Glycine max LOC100796207 (LRRNT_2 domain-containing protein)

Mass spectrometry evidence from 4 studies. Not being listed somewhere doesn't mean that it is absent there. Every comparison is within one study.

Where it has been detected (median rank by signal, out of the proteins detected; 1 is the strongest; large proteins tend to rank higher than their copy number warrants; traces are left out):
leaf  rank 940 of 1800 (3 studies, 510 to 2500)

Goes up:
Tetranychus urticae infestation (21 days) vs not infested, in leaves of soybean plants (Glycine max): quantified only in infested 21 days (n=3)

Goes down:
flooding (2 days) vs non-flooded, in wild type, in roots including hypocotyl of 4-day-old soybean seedlings, cultivar Enrei: 2-fold (n=3)
flooding (2 days) vs non-flooded, in mutant line, in roots including hypocotyl of 4-day-old soybean seedlings, flooding-tolerant mutant line: 2.1-fold (n=3)